# Proteins from human dorsal brain organoid lysate captured by wild-type versus S90A/S161A EGFP-MAST1

MAST1 is a microtubule-associated serine/threonine kinase whose mutations cause human neurodevelopmental disorders, including mega-corpus-callosum syndrome. Wild-type MAST1 and a mutant lacking its two regulatory phosphoserines, S90 and S161, were expressed with an N-terminal EGFP tag in HEK293 cells and captured on GFP-Trap beads. The loaded beads were then incubated with lysate of day-120 dorsal forebrain organoids grown from H9 embryonic stem cells. Phosphorylated S90 and S161 are predicted 14-3-3 docking motifs, so this comparison picks out partners that need those sites.

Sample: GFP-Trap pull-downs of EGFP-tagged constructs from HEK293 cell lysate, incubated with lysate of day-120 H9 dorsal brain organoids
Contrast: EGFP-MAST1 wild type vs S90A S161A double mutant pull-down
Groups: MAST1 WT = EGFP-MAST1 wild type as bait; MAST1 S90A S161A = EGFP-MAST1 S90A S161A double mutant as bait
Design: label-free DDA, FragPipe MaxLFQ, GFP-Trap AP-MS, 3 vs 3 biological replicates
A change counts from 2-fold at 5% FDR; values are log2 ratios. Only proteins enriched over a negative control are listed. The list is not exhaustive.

Of 5305 proteins compared, 7 were higher and none lower in “MAST1 WT” than in “MAST1 S90A S161A”.

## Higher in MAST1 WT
YWHAG (14-3-3 protein gamma) [P61981]: +2.0, 3/3 agree; YWHAE (14-3-3 protein epsilon) [P62258]: +1.7, 3/3 agree; YWHAH (14-3-3 protein eta) [Q04917]: +1.6, 3/3 agree; FBXW11 (F-box/WD repeat-containing protein 11) [Q9UKB1]: +1.5, 3/3 agree; YWHAB (14-3-3 protein beta/alpha) [P31946]: +1.4, 3/3 agree; YWHAZ (14-3-3 protein zeta/delta) [P63104]: +1.4, 3/3 agree; BTRC (F-box/WD repeat-containing protein 1A) [Q9Y297]: +1.1, 3/3 agree.

Five 14-3-3 paralogs (gamma, epsilon, eta, beta and zeta) are the main proteins lost when S90 and S161 cannot be phosphorylated, which fits phosphoserine-dependent 14-3-3 docking. The two beta-TrCP substrate receptors FBXW11 and BTRC, which recognize phosphorylated degrons, follow the same pattern. Because the bait was first captured from HEK293 lysate, co-purifying proteins may come from the HEK293 cells as well as from the organoids.